## Macaca mulatta SYT1 (Synaptotagmin)

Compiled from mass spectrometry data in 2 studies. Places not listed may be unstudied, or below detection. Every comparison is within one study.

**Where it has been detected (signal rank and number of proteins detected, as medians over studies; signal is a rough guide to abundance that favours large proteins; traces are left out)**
- frontal pole	no. 61 of 6000 (1 study)
- supramarginal gyrus	no. 75 of 6200 (1 study)
- hippocampus	no. 110 of 5800 (1 study)
- entorhinal cortex	no. 79 of 1300 (1 study)
- hypothalamus	no. 180 of 6100 (1 study)
- primary visual cortex	no. 89 of 1200 (1 study)
- dorsolateral prefrontal cortex	no. 110 of 1100 (1 study)